# RBM25, RNA-binding motif protein 25, Arabidopsis thaliana

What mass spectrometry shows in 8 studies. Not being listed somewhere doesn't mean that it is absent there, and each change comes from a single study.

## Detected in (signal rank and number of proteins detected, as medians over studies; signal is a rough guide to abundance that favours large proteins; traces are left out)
cell suspension culture; #2300 of 4800 (1 study)
whole plant; #4200 of 10000 (1 study)
seedling; #3300 of 5000 (1 study)

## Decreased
nitrogen starvation vs control with nitrogen, in atg7 knockout [Arabidopsis thaliana plants]: 4.8x (n=4)
nitrogen starvation vs control with nitrogen, in atg8 nine-gene mutant [Arabidopsis thaliana plants]: 2.1x (n=4)

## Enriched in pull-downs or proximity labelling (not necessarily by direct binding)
SPL-GFP anti-GFP pull-down vs input [anti-GFP pull-downs from nuclear extracts of induced inflorescences of Arabidopsis thaliana pSPL:SPL-GFP pAP1:AP1-GR ap1 cal plants at 9 days after induction vs nuclear extracts of induced inflorescences of Arabidopsis thaliana pSPL:SPL-GFP pAP1:AP1-GR ap1 cal plants at 9 days after induction]: 22x (n=4)
ACINUS-TurboID vs TurboID-YFP control [streptavidin pull-downs from 10-day-old Arabidopsis thaliana seedlings]: 21x (n=3)
PININ-TurboID vs TurboID-YFP control [streptavidin pull-downs from 10-day-old Arabidopsis thaliana seedlings]: 14x (n=3)
SR45-TurboID vs TurboID-YFP control [streptavidin pull-downs from 10-day-old Arabidopsis thaliana seedlings]: 20x (n=3)
RSB-TurboID pull-down vs YFP-TurboID control [streptavidin pull-downs from biotin-treated Arabidopsis thaliana seedlings expressing TurboID fusions]: 11x (n=3)
TurboID-ROP6 pull-down vs TurboID-YFP alone, both IAA-treated [streptavidin pull-downs from 7-day-old Arabidopsis thaliana seedlings expressing TurboID-Venus-ROP6 vs streptavidin pull-downs from 7-day-old Arabidopsis thaliana seedlings expressing TurboID-YFP]: 14x (n=3)